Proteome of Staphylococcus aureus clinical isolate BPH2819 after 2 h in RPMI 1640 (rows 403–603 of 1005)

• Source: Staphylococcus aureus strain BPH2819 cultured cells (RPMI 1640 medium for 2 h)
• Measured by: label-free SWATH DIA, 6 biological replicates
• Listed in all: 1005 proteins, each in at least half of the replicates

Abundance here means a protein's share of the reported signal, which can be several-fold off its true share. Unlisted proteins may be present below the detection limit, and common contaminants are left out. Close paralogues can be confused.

gene name	description	abundance (%)
SACOL1115	UPF0637 protein SACOL1115	0.03
SACOL1460	DegV domain-containing protein SACOL1460	0.03
SACOL0299	peptide-methionine (R)-S-oxide reductase	0.03
dltD	D-alanyl-lipoteichoic acid biosynthesis protein DltD	0.03
pcrA	ATP-dependent DNA helicase PcrA	0.03
SACOL2484	carboxymuconolactone decarboxylase family protein	0.03
SACOL1307	TIGR00282 family metallophosphoesterase	0.03
isdA	Iron-regulated surface determinant protein A	0.03
SACOL2722	arylamine N-acetyltransferase	0.03
SACOL2363	L-lactate permease	0.03
gapA2	Glyceraldehyde-3-phosphate dehydrogenase 2	0.03
fabZ	3-hydroxyacyl-[acyl-carrier-protein] dehydratase FabZ	0.03
secD	protein translocase subunit SecDF	0.03
gmk	Guanylate kinase	0.029
rny	Ribonuclease Y	0.029
SACOL2403	zinc ABC transporter substrate-binding lipoprotein AdcA	0.029
cshB	DEAD/DEAH box helicase	0.029
sirA	staphyloferrin B ABC transporter substrate-binding protein SirA	0.028
rsbV	Anti-sigma-B factor antagonist	0.028
SACOL0945	cytosol aminopeptidase	0.028
SACOL1350	Uncharacterized protein	0.027
rpsT	Small ribosomal subunit protein bS20	0.027
SACOL2367	oxidoreductase	0.027
SACOL2488	Uncharacterized oxidoreductase SACOL2488	0.027
mtlA	PTS system mannitol-specific EIICB component	0.027
mtlD	Mannitol-1-phosphate 5-dehydrogenase	0.027
rplX	Large ribosomal subunit protein uL24	0.027
SACOL1900	exonuclease SbcCD subunit D	0.027
tsaD	tRNA N6-adenosine threonylcarbamoyltransferase	0.027
SACOL1899	DNA double-strand break repair Rad50 ATPase	0.026
SACOL1994	phenol-soluble modulin export ABC transporter ATP-binding protein PmtC	0.026
nfo	Probable endonuclease 4	0.026
SACOL0721	DUF47 domain-containing protein	0.026
hisS	Histidine--tRNA ligase	0.026
ftsY	signal recognition particle-docking protein FtsY	0.026
SACOL1555	M20/M25/M40 family metallo-hydrolase	0.026
SACOL1520	YpdA family putative bacillithiol disulfide reductase	0.026
udk	Uridine kinase	0.026
SACOL1561	alpha-ketoacid dehydrogenase subunit beta	0.026
budA1	acetolactate decarboxylase	0.026
plsX	Phosphate acyltransferase	0.025
atpC	ATP synthase epsilon chain	0.025
ssb	Single-stranded DNA-binding protein 1	0.025
SACOL0455	DNA-binding protein	0.025
recN	DNA repair protein RecN	0.025
SACOL2300	DUF1641 domain-containing protein	0.025
scdA	Iron-sulfur cluster repair protein ScdA	0.025
SACOL1562	thiamine pyrophosphate-dependent dehydrogenase E1 component subunit alpha	0.025
isaA	Probable transglycosylase IsaA	0.025
nrdD	anaerobic ribonucleoside-triphosphate reductase	0.025
rpoE	Probable DNA-directed RNA polymerase subunit delta	0.024
azoR	FMN-dependent NADH:quinone oxidoreductase	0.024
odhA	2-oxoglutarate dehydrogenase E1 component	0.024
era	GTPase Era	0.024
SACOL1464	Bacilliredoxin SACOL1464	0.024
SACOL1560	2-oxo acid dehydrogenase subunit E2	0.024
aldA2	aldehyde dehydrogenase	0.023
SACOL2143	Cof-type HAD-IIB family hydrolase	0.023
femB	Aminoacyltransferase FemB	0.023
SACOL2381	DUF4889 domain-containing protein	0.023
SACOL1683	tRNA threonylcarbamoyladenosine dehydratase	0.023
sarX	HTH-type transcriptional regulator SarX	0.022
SACOL2020	nitroreductase family protein	0.022
fni	Isopentenyl-diphosphate delta-isomerase	0.022
panC	Pantothenate synthetase	0.022
SACOL0665	ABC transporter substrate-binding protein	0.022
lipA	Lipoyl synthase	0.022
apt	Adenine phosphoribosyltransferase	0.022
ffh	signal recognition particle protein	0.022
SACOL1620	Putative pyruvate, phosphate dikinase regulatory protein	0.022
argR	Arginine repressor	0.022
murD	UDP-N-acetylmuramoylalanine--D-glutamate ligase	0.022
nreC	Oxygen regulatory protein NreC	0.021
vraB	Putative acetyl-CoA C-acetyltransferase VraB	0.021
ribH	6,7-dimethyl-8-ribityllumazine synthase	0.021
SACOL1366	Uncharacterized protein	0.021
mnmG	tRNA uridine 5-carboxymethylaminomethyl modification enzyme MnmG	0.021
hom	homoserine dehydrogenase	0.021
gpsA	Glycerol-3-phosphate dehydrogenase [NAD(P)+]	0.021
SACOL0444	peptidase	0.021
isdB	Iron-regulated surface determinant protein B	0.021
SACOL1681	Rrf2 family transcriptional regulator	0.021
SACOL0503	bifunctional cystathionine gamma-lyase/homocysteine desulfhydrase	0.021
accA	Acetyl-coenzyme A carboxylase carboxyl transferase subunit alpha	0.02
folA	Dihydrofolate reductase	0.02
pgcA	Phosphoglucomutase	0.02
murT	Lipid II isoglutaminyl synthase (glutamine-hydrolyzing) subunit MurT	0.02
SACOL2297	Monooxygenase family protein	0.02
SACOL0959	NADH-dependent flavin oxidoreductase	0.02
SACOL0976	Cof-type HAD-IIB family hydrolase	0.02
argG	Argininosuccinate synthase	0.02
murA2	UDP-N-acetylglucosamine 1-carboxyvinyltransferase 2	0.02
map	Methionine aminopeptidase	0.02
bsaA	Glutathione peroxidase homolog BsaA	0.02
SACOL2412	penicillin-hydrolyzing class A beta-lactamase BlaZ	0.02
mqo1	Probable malate:quinone oxidoreductase 1	0.02
ald2	Alanine dehydrogenase 2	0.02
coaE	Dephospho-CoA kinase	0.02
nagA	N-acetylglucosamine-6-phosphate deacetylase	0.02
vraR	Response regulator protein VraR	0.019
SACOL1631	Uncharacterized protein	0.019
parE	DNA topoisomerase 4 subunit B	0.019
SACOL1756	Uncharacterized peptidase SACOL1756	0.019
rsbU	serine phosphatase	0.019
rpsU	Small ribosomal subunit protein bS21	0.019
SACOL0449	NDxxF motif lipoprotein	0.019
SACOL2053	RNA-binding transcriptional accessory protein	0.019
pheS	Phenylalanine--tRNA ligase alpha subunit	0.019
pepA1	M42 family peptidase	0.019
hutU	Urocanate hydratase	0.019
SACOL2318	Activator of Hsp90 ATPase homologue 1/2-like C-terminal domain-containing protein	0.019
SACOL2383	DUF3139 domain-containing protein	0.019
menG	Demethylmenaquinone methyltransferase	0.019
SACOL0876	arsenate reductase family protein	0.019
SACOL1402	M42 family peptidase	0.018
mtlF	Mannitol-specific phosphotransferase enzyme IIA component	0.018
parC	DNA topoisomerase 4 subunit A	0.018
mnmE	tRNA modification GTPase MnmE	0.018
SACOL1541	transcriptional repressor	0.018
SACOL1466	Conserved domain protein	0.018
sdrD	Serine-aspartate repeat-containing protein D	0.018
SACOL0552	RNA-binding protein S1	0.018
SACOL1441	TelA-like protein SACOL1441	0.018
accD	Acetyl-coenzyme A carboxylase carboxyl transferase subunit beta	0.018
yidC	Membrane protein insertase YidC	0.018
aroC	Chorismate synthase	0.018
SACOL0708	dihydroxyacetone kinase subunit L	0.018
accB	acetyl-CoA carboxylase biotin carboxyl carrier protein	0.017
gcvH	Glycine cleavage system H protein	0.017
potA	Spermidine/putrescine import ATP-binding protein PotA	0.017
lipM	lipoate--protein ligase family protein	0.017
SACOL2467	DUF1307 domain-containing protein	0.017
ligA	DNA ligase	0.017
mtnN	5'-methylthioadenosine/S-adenosylhomocysteine nucleosidase	0.017
rsmH	Ribosomal RNA small subunit methyltransferase H	0.017
gpmA	2,3-bisphosphoglycerate-dependent phosphoglycerate mutase	0.017
sasG	YSIRK signal domain/LPXTG anchor domain surface protein	0.017
SACOL0242	CDP-glycerol glycerophosphotransferase family protein	0.017
SACOL2252	efflux RND transporter permease subunit	0.017
gtaB	UTP--glucose-1-phosphate uridylyltransferase	0.017
sasH	LPXTG cell wall anchor domain-containing protein	0.017
SACOL0884	MetQ/NlpA family ABC transporter substrate-binding protein	0.017
murE	UDP-N-acetylmuramoyl-L-alanyl-D-glutamate--L-lysine ligase	0.017
murB	UDP-N-acetylenolpyruvoylglucosamine reductase	0.017
uvrB	UvrABC system protein B	0.016
SACOL1940	YtxH domain-containing protein	0.016
SACOL1231	protein-serine/threonine phosphatase Stp1	0.016
walR	Transcriptional regulatory protein WalR	0.016
purR	pur operon repressor	0.016
SACOL2518	GTP pyrophosphokinase family protein	0.016
folP	Dihydropteroate synthase	0.016
rsfS	ribosome silencing factor	0.016
SACOL1298	insulinase family protein	0.016
SACOL1649	HD domain-containing protein	0.016
coaBC	bifunctional phosphopantothenoylcysteine decarboxylase/phosphopantothenate--cysteine ligase CoaBC	0.016
topA	DNA topoisomerase 1	0.016
SACOL0578	Putative TrmH family tRNA/rRNA methyltransferase	0.016
SACOL0267	Uncharacterized protein	0.015
SACOL0740	TIGR00730 family Rossman fold protein	0.015
bglA	6-phospho-beta-glucosidase	0.015
SACOL1281	Putative zinc metalloprotease SACOL1281	0.015
hslV	ATP-dependent protease subunit HslV	0.015
SACOL1260	ribosome biogenesis GTPase YlqF	0.015
SACOL2379	general stress protein	0.015
rluB	rRNA pseudouridine synthase	0.015
SACOL2345	alpha/beta hydrolase	0.015
SACOL1973	UPF0316 protein SACOL1973	0.015
folE2	GTP cyclohydrolase FolE2	0.015
SACOL0879	DUF1963 domain-containing protein	0.015
bcp	thioredoxin-dependent thiol peroxidase	0.015
SACOL1116	inositol monophosphatase	0.015
SACOL2348	HlyD family secretion protein	0.014
SACOL1034	lipoate--protein ligase	0.014
SACOL2453	ABC transporter ATP-binding protein	0.014
tgt	Queuine tRNA-ribosyltransferase	0.014
SACOL1147	RNA methyltransferase	0.014
sodM	Superoxide dismutase [Mn/Fe] 2	0.014
SACOL0742	Uncharacterized protein	0.014
SACOL1776	1-acyl-sn-glycerol-3-phosphate acyltransferase	0.014
hisC	Histidinol-phosphate aminotransferase	0.014
SACOL1483	class I SAM-dependent RNA methyltransferase	0.014
queA	S-adenosylmethionine:tRNA ribosyltransferase-isomerase	0.014
murI	Glutamate racemase	0.014
SACOL0321	helix-turn-helix domain-containing protein	0.014
SACOL1308	2-oxoacid:acceptor oxidoreductase subunit alpha	0.014
SACOL0872	Organic hydroperoxide resistance protein-like	0.014
SACOL1885	serine hydrolase family protein	0.014
pbp3	penicillin-binding protein 2	0.014
engB	Probable GTP-binding protein EngB	0.013
hsdR	Type I restriction enzyme SauCOLORF180P endonuclease subunit	0.013
nirD	nitrite reductase small subunit NirD	0.013
msrA	Peptide methionine sulfoxide reductase MsrA	0.013
rnr	ribonuclease R	0.013
SACOL2624	acyl--CoA ligase	0.013
tdk	Thymidine kinase	0.013
uvrA	UvrABC system protein A	0.013
lysA	Diaminopimelate decarboxylase	0.013
glcB	PTS system glucoside-specific EIICBA component	0.013
isaB	Immunodominant staphylococcal antigen B	0.013
SACOL0768	DM13 domain-containing protein	0.013
SACOL0834	Epimerase family protein SACOL0834	0.013